# sucB, Dihydrolipoyllysine-residue succinyltransferase component of 2-oxoglutarate dehydrogenase complex in Escherichia coli

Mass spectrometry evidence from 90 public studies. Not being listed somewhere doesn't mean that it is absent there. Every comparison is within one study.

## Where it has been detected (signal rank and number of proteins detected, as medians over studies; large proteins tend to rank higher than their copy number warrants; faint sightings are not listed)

- cultured cells (Escherichia coli with Piromyces finnis) — no. 33 of 1600 (1 study)
- cultured cells (Escherichia coli with Escherichia virus T7) — no. 140 of 2700 (1 study)
- adhered cells — no. 89 of 1000 (1 study)
- cultured cells — no. 110 of 1600 (68 studies, middle half 71 to 210)
- biofilm — no. 140 of 2100 (2 studies, 120 to 160)
- cultured cells (Escherichia coli with Escherichia phage hildybeyeler) — no. 160 of 2400 (1 study)
- bdelloplasts (Escherichia coli with Bdellovibrio bacteriovorus) — no. 92 of 670 (1 study)
- cultured cells (Escherichia coli with Eggerthella lenta) — no. 420 of 1300 (1 study)
- SNU-C5 cells (Homo sapiens with Escherichia coli) — no. 4300 of 9100 (1 study)

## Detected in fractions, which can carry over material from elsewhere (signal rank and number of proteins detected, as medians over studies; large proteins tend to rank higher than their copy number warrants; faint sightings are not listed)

- cultured cells, membrane vesicles, gradient fraction 3 — no. 8 of 1600 (1 study)
- cultured cells, membrane vesicles, gradient fraction 2 — no. 13 of 760 (1 study)
- colony biofilm, outer membrane and extracellular matrix — no. 14 of 610 (1 study)
- cultured cells, 20S particles — no. 22 of 1100 (1 study)
- cultured cells, inclusion bodies — no. 39 of 1100 (1 study)
- cultured cells, soluble high molecular weight fraction — no. 75 of 1800 (1 study)
- cultured cells, biomineralized gold nanoparticles — no. 47 of 230 (1 study)
- cultured cells, membrane vesicles, gradient fraction 4 — no. 150 of 2000 (1 study)
- cultured cells, 30S ribosomal particles — no. 130 of 1000 (1 study)
- cultured cells, insoluble fraction — no. 150 of 1500 (4 studies, 87 to 260)
- cultured cells, protein aggregates — no. 200 of 2400 (1 study)
- culture medium (Escherichia phage lambda with Escherichia coli) — no. 170 of 1500 (1 study)
- cultured cells, ribosomes — no. 120 of 660 (1 study)
- cultured cells, soluble fraction — no. 220 of 2100 (1 study)
- cultured cells, Tris-soluble fraction — no. 140 of 830 (1 study)
- cultured cells, membranes — no. 200 of 1600 (2 studies, 180 to 200)
- cultured cells, 40S particles — no. 160 of 1000 (1 study)
- cultured cells, Tris/SDS-soluble fraction — no. 180 of 650 (1 study)
- cultured cells, OOPS interphase — no. 230 of 1100 (1 study)
- cultured cells, 50S ribosomal particles — no. 220 of 860 (1 study)

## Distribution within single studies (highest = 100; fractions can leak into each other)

- fractions of cultured cells: membrane vesicles, gradient fraction 3 100, membrane vesicles, gradient fraction 2 62, membrane vesicles, gradient fraction 4 18, membranes 14, down to membrane vesicles, gradient fraction 6 3

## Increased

- dnaKJ deletion vs wild type [Escherichia coli MG1655 cells grown in LB]: 2.7x (n=2)
- dnaKJ and lon deletion vs wild type [Escherichia coli MG1655 cells grown in LB]: 2x (n=2)
- periplasmic hGH production (DsbA signal peptide) vs empty vector [Escherichia coli W3110 Δrha cells carrying a rhamnose-inducible expression vector, grown in LB]: 1.9x (n=3)
- periplasmic hGH production (Hbp signal peptide) vs empty vector [Escherichia coli W3110 Δrha cells carrying a rhamnose-inducible expression vector, grown in LB]: 1.8x (n=3)
- periplasmic hGH production (OmpA signal peptide) vs empty vector [Escherichia coli W3110 Δrha cells carrying a rhamnose-inducible expression vector, grown in LB]: 1.7x (n=3)
- aerobic vs anaerobic growth, wild type [uropathogenic Escherichia coli CFT073 cells grown in MOPS glucose minimal medium]: 3.2x (n=3)
- aerobic vs anaerobic growth, wild type [Escherichia coli K-12 MG1655 cells grown in MOPS glucose minimal medium]: 3.4x (n=3)
- relA spoT double mutant vs wild type [Escherichia coli MG1655 cultures grown to mid-log phase]: 1.7x (n=3)
- 20S particles vs 30S particles, both in rneΔMTS strain [20S particles from sucrose gradients of Escherichia coli K-12 cells vs 30S ribosomal particles from sucrose gradients of Escherichia coli K-12 cells]: 3x (n=3)
- exponential phase vs lag phase [Escherichia coli K-12 DH5α cells grown in M9LB medium]: 1.9x (n=3)
- exponential phase vs lag phase [OOPS interphase (protein-RNA adducts) from UV-cross-linked Escherichia coli K-12 DH5α cells grown in M9LB medium]: 1.6x (n=3)
- mnmA deletion vs wild type [Escherichia coli BW25113 cells grown anaerobically in LB with nitrate]: 2.2x (n=3)
- 0.95 mM glyphosate from start (chronic) vs vehicle control [Escherichia coli K-12 MG1655 cultures in minimal medium]: 1.8x (n=3)
- EPEC-0 infection (2 h) vs uninfected [human SNU-C5 colorectal cancer cells]: 9.9x (n=2)
- EPEC-1 infection (2 h) vs uninfected [human SNU-C5 colorectal cancer cells]: 53x (n=2)
- EPEC-2 infection (2 h) vs uninfected [human SNU-C5 colorectal cancer cells]: 41x (n=2)
- EPEC-1 TirAA infection (2 h) vs uninfected [human SNU-C5 colorectal cancer cells]: 58x (n=2)

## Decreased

- editing-deficient IleRS vs wild-type IleRS, both with clpB deletion and norvaline added [Escherichia coli K-12 cells]: 1.6x (n=4)
- valine added vs no addition, editing-deficient IleRS with clpB deletion [Escherichia coli K-12 cells]: 1.5x (n=4)
- norvaline added vs no addition, editing-deficient IleRS with clpB deletion [Escherichia coli K-12 cells]: 1.9x (n=4)
- fur deletion vs wild type, aerobic growth [Escherichia coli K-12 MG1655 cells grown in MOPS glucose minimal medium]: 1.6x (n=3)
- 90 min outgrowth vs stationary phase (0 min) [Escherichia coli K-12 cells growing in LB]: 1.9x (n=2)
- early stationary phase vs exponential phase [Escherichia coli K-12 DH5α cells grown in M9LB medium]: 2.1x (n=3)
- early stationary phase vs exponential phase [OOPS interphase (protein-RNA adducts) from UV-cross-linked Escherichia coli K-12 DH5α cells grown in M9LB medium]: 1.9x (n=3)
- nitroxoline-resistant mutant M1 vs wild type [Escherichia coli ATCC 25922 grown to early stationary phase in Mueller-Hinton broth]: 2.8x (n=4)
- nitroxoline-resistant mutant M7 vs wild type [Escherichia coli ATCC 25922 grown to early stationary phase in Mueller-Hinton broth]: 1.8x (n=4)
- nitroxoline-resistant mutant M10 vs wild type [Escherichia coli ATCC 25922 grown to early stationary phase in Mueller-Hinton broth]: 2.7x (n=4)
- lon E240K suppressor vs rnpA49 parent, both at 30 C [Escherichia coli K-12 MG1655 cultures]: 1.5x (n=2)
- lon E240K suppressor vs rnpA49 parent, both at 40 C [Escherichia coli K-12 MG1655 cultures]: 1.6x (n=2)
- strain LY177 vs strain BW25113, both in glucose [Escherichia coli cells grown in M9 minimal medium]: 1.7x (n=3)

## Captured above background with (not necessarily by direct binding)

- Ap3A photoaffinity probe with UV vs beads only [streptavidin pull-downs from wild-type Escherichia coli cell lysate]: 5.6x (n=3)
- Ap4A photoaffinity probe with UV vs beads only [streptavidin pull-downs from wild-type Escherichia coli cell lysate]: 11x (n=3)
- Ap4A photoaffinity probe vs control compound con-1 [streptavidin pull-downs from wild-type Escherichia coli cell lysate]: 9.9x (n=3)
- Ap4A photoaffinity probe with UV vs without UV [streptavidin pull-downs from wild-type Escherichia coli cell lysate]: 6.9x (n=3)
- PL4 probe enrichment vs DMSO [probe-labelled proteins enriched from live Escherichia coli K12 ΔpdxJ cells]: 2.7x (n=3)
- PL5 probe enrichment vs DMSO [probe-labelled proteins enriched from live Escherichia coli K12 ΔpdxJ cells]: 3.2x (n=3)
- PL8 probe enrichment vs DMSO [probe-labelled proteins enriched from live Escherichia coli K12 ΔpdxJ cells]: 2.6x (n=3)
- probe 1 (100 µM) vs DMSO [Escherichia coli cultures labelled with lipoic acid probe and enriched on avidin beads]: quantified only in probe 1 (n=4)

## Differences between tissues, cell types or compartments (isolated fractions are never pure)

- outer membrane vesicles vs parent whole bacteria [Escherichia coli cultured cells]: 21x lower (n=3)